Title: Escherichia coli yheS – Probable ATP-binding protein YheS [P63389]

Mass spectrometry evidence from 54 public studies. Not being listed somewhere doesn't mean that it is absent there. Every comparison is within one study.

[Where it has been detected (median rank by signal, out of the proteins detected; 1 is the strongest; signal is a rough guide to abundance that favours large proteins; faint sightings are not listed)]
cultured cells (Escherichia coli with Escherichia virus T7): #680 of 2700 (1 study)
cultured cells (Escherichia coli with Escherichia phage hildybeyeler): #980 of 2400 (1 study)
cultured cells: #890 of 1900 (45 studies, middle half 680 to 1100)
adhered cells: #690 of 1000 (1 study)
cultured cells (Escherichia coli with Piromyces finnis): #990 of 1600 (1 study)
biofilm: #1200 of 2100 (2 studies, 1000 to 1400)

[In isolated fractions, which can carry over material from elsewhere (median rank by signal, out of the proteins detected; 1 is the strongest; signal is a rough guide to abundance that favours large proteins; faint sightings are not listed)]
cultured cells, membrane vesicles: #280 of 1500 (1 study)
cultured cells, membrane vesicles, gradient fraction 10: #250 of 1100 (1 study)
cultured cells, membrane vesicles, gradient fraction 8: #340 of 2000 (1 study)
cultured cells, protein aggregates: #400 of 2400 (1 study)
cultured cells, membrane vesicles, gradient fraction 7: #410 of 2000 (1 study)
cultured cells, membrane vesicles, gradient fraction 11: #430 of 1900 (1 study)
cultured cells, membrane vesicles, gradient fraction 6: #490 of 2000 (1 study)
cultured cells, membranes: #500 of 2000 (1 study)
cultured cells, soluble fraction: #510 of 2100 (1 study)
cultured cells, membrane vesicles, gradient fraction 3: #490 of 1600 (1 study)
cultured cells, membrane vesicles, gradient fraction 5: #560 of 2000 (1 study)
cultured cells, membrane vesicles, gradient fraction 4: #570 of 2000 (1 study)

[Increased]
Escherichia coli K-12 cells growing in LB | 90 min outgrowth vs stationary phase (0 min) | 2× (n=2)
Escherichia coli K-12 MG1655 cells grown in Gutnick minimal medium and nitrogen-starved for 24 h | hfq deletion vs wild type | 1.6× (n=3)
Escherichia coli ATCC 25922 grown to early stationary phase in Mueller-Hinton broth | nitroxoline-resistant mutant M7 vs wild type | 1.7× (n=4)
Escherichia coli ATCC 25922 cells grown in LB to early stationary phase | corramycin (0.125x MIC) vs DMSO | 1.5× (n=4)
Escherichia coli cells grown in M9 minimal medium | glucose plus casamino acids vs glucose only, strain LY177 | 2.6× (n=3)
human SNU-C5 colorectal cancer cells | EPEC-1 infection (2 h) vs uninfected | 4.3× (n=2)
human SNU-C5 colorectal cancer cells | EPEC-2 infection (2 h) vs uninfected | 3.5× (n=2)
human SNU-C5 colorectal cancer cells | EPEC-1 TirAA infection (2 h) vs uninfected | 4.6× (n=2)

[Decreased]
uropathogenic Escherichia coli CFT073 cells grown in MOPS glucose minimal medium | fur deletion vs wild type, anaerobic growth | 1.8× (n=3)
uropathogenic Escherichia coli CFT073 cells grown in MOPS glucose minimal medium | fur ryhB double deletion vs wild type, anaerobic growth | 1.9× (n=3)
uropathogenic Escherichia coli CFT073 cells grown in MOPS glucose minimal medium | fur ryhB double deletion vs wild type, aerobic growth | 1.6× (n=3)
Escherichia coli cells grown in M9 minimal medium | strain LY177 vs strain BW25113, both in glucose | 1.8× (n=3)